== murD (UDP-N-acetylmuramoylalanine--D-glutamate ligase) in Yersinia pestis ==

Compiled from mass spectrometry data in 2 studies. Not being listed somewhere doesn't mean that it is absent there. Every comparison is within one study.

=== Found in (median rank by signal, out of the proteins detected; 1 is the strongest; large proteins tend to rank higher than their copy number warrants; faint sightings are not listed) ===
- cultured cells; #1100 of 1600 (1 study)

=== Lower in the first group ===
- Yersinia pestis KIM10+ grown in LB broth at 21 °C to mid-exponential phase; hdfR deletion vs wild type, grown at 21 °C: 1.6-fold (n=5)
- Yersinia pestis KIM10+ grown in LB broth at 37 °C to mid-exponential phase; hdfR deletion vs wild type, grown at 37 °C: 1.7-fold (n=5)